# Cricetulus griseus H671_3g9664 – Neuroblast differentiation-associated protein AHNAK-like protein

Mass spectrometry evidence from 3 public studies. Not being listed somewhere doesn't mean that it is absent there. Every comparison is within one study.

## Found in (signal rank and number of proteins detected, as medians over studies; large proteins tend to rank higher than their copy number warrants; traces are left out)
  CHO-K1 cells  rank 240 of 820 (2 studies, 240 to 250)
  CHO cells  rank 570 of 1100 (1 study)

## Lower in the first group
  concentrated feed (hyperosmolality) vs control medium addition, day 8, in CHO DP-12 cells in fed-batch suspension culture, day 8: 3.2x (n=4)

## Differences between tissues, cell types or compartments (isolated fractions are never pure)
  small extracellular vesicles vs microvesicles, late death phase, in Cricetulus griseus CHO-K1 cells: 5.4x lower (n=2)